**Plasma N-acylethanolamines in adults with non-alcoholic fatty liver disease versus lean healthy controls**

Endocannabinoid-related lipids were measured by targeted LC-MS/MS in fasting plasma. One group was bariatric surgery patients with non-alcoholic fatty liver disease confirmed by biopsy; the other was lean healthy volunteers. N-acylethanolamines such as anandamide are fatty acid amides that act on cannabinoid and PPAR receptors and are broken down by fatty acid amide hydrolase. The endocannabinoid system is thought to influence appetite, hepatic lipogenesis and liver inflammation.

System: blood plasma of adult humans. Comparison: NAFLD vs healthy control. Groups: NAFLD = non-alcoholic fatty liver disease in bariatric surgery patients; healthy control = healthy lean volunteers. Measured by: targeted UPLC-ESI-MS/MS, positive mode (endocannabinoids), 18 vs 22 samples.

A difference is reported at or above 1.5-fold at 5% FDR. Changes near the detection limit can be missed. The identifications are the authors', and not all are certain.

Of 11 compounds tested, 6 were higher and none lower in “NAFLD” than in “healthy control”.

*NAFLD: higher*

| metabolite | fold |
| --- | --- |
| NAE 20:4 | 2.4x |
| NAE 20:3 | 2.2x |
| NAE 22:4 | 2.1x |
| NAE 18:2 | 1.9x |
| NAE 18:1 | 1.8x |
| NAE 18:3 | 1.8x |

The increases span N-acylethanolamines made from several fatty acids, including anandamide (NAE 20:4), oleoylethanolamide and linoleoylethanolamide. A shift across several members of the family like this points to broader changes in their synthesis or breakdown. The patients had severe obesity and the controls were lean, so the effects of obesity and liver disease are intertwined.